Title: FUCA1 – Tissue alpha-L-fucosidase in Macaca mulatta

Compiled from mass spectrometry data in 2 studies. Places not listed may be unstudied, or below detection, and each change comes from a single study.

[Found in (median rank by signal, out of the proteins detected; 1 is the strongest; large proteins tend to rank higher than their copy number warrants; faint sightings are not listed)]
• seminal plasma [#130 of 1600 (1 study)]
• cecum [#330 of 6500 (1 study)]
• adrenal gland [#440 of 7100 (1 study)]
• thyroid gland [#410 of 5000 (1 study)]
• ileocecum [#420 of 5300 (1 study)]
• spleen [#610 of 6400 (1 study)]
• stomach [#680 of 6600 (1 study)]
• duodenum [#930 of 5900 (1 study)]
• fallopian tube [#980 of 6400 (1 study)]
• kidney [#1100 of 5900 (1 study)]
• thymus [#1200 of 6800 (1 study)]
• uterus [#1100 of 4800 (1 study)]
• pituitary gland [#1500 of 7200 (1 study)]
• ovary [#1200 of 4400 (1 study)]
• lung [#1400 of 6200 (1 study)]
• aortic arch [#1400 of 4800 (1 study)]
• skin of back [#1600 of 5300 (1 study)]
• carotid artery [#1600 of 4500 (1 study)]
• pancreas [#1800 of 5300 (1 study)]
• femoral artery [#1500 of 3500 (1 study)]
• femoral vein [#1500 of 3300 (1 study)]
• facial skin [#1600 of 3400 (1 study)]
• superior temporal gyrus [#2100 of 6000 (1 study)]
• hippocampus [#2100 of 5800 (1 study)]
• frontal pole [#2500 of 6000 (1 study)]
• hypothalamus [#2500 of 6100 (1 study)]
• liver [#2300 of 4900 (1 study)]
• supramarginal gyrus [#4200 of 6200 (1 study)]